Title: rpl-17 Large ribosomal subunit protein uL22, Caenorhabditis elegans [Q9BL19]

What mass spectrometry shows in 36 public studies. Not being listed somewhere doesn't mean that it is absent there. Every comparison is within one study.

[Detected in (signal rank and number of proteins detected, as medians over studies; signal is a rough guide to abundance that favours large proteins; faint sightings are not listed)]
* adult worm — rank 32 of 2100 (1 study)
* gravid adult — rank 41 of 3400 (1 study)
* whole organism — rank 53 of 3800 (7 studies, 22 to 540)
* gonad — rank 55 of 2500 (1 study)
* whole body — rank 84 of 5100 (9 studies, middle half 65 to 190)
* L4 larva — rank 80 of 3800 (2 studies, 46 to 110)
* germline — rank 42 of 720 (1 study)
* embryo — rank 72 of 1900 (1 study)
* intestine — rank 82 of 2100 (1 study)
* whole animal — rank 150 of 4300 (5 studies, 47 to 310)
* larva — rank 140 of 3300 (1 study)
* young adult — rank 150 of 3000 (4 studies, 27 to 230)
* whole worm — rank 130 of 1400 (1 study)
* dauer larva — rank 440 of 3100 (1 study)

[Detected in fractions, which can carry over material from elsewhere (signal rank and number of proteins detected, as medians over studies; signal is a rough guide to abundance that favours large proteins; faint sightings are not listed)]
* whole animal, polysomes — rank 24 of 2900 (1 study)
* whole animal, insoluble fraction — rank 42 of 3900 (1 study)
* L4 larva, mitochondria — rank 61 of 5900 (1 study)
* whole-animal lysate, soluble fraction — rank 120 of 4000 (1 study)
* whole-animal lysate, insoluble fraction — rank 150 of 2700 (1 study)
* larva, soluble fraction — rank 160 of 790 (1 study)

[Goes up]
* whole daf-2(e1370) mutant Caenorhabditis elegans larvae | L3 larvae (exiting dauer) vs dauer larvae | 6.6-fold (n=3)
* insoluble fraction of lysate from non-synchronized hsp-17 deletion Caenorhabditis elegans heated at 37 °C | added Hsp16.2 vs no added chaperone | 4.2-fold (n=4)

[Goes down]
* single whole adult Caenorhabditis elegans worms | adult day 10 vs adult day 1 | 3.5-fold (n=10)
* single whole adult Caenorhabditis elegans worms | adult day 5 vs adult day 1 | 3.1-fold (n=11)
* insoluble protein aggregates from Caenorhabditis elegans | day 6 vs day 0, wild type | 1.8-fold (n=3)
* soluble fraction of lysate from non-synchronized hsp-17 deletion Caenorhabditis elegans heated at 37 °C | added Hsp17 vs no added chaperone | 1.5-fold (n=4)
* whole adult C. elegans worms | day 5 vs day 1 of adulthood, wild type | 2-fold (n=4)
* whole adult C. elegans worms | day 15 vs day 1 of adulthood, wild type | 5.8-fold (n=4)
* whole adult Caenorhabditis elegans worms fed E. coli HT115 | tif-1A RNAi vs control RNAi at adult day 12 | 1.7-fold (n=5)
* whole adult Caenorhabditis elegans worms fed E. coli HT115 | adult day 12 vs adult day 2, both control RNAi | 1.8-fold (n=5)
* whole 4-day-old adult Caenorhabditis elegans EG1285 unc-47p::GFP GABAergic reporter worms | 200 µg/mL silica nanoparticles vs water mock control | 1.6-fold (n=6)

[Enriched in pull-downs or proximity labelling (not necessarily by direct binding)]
* TurboID proximity-labelling pull-downs from adult Caenorhabditis elegans | TurboID::PRG-1 pull-down vs TurboID::PIE-1 3'UTR control | 2.7-fold (n=3)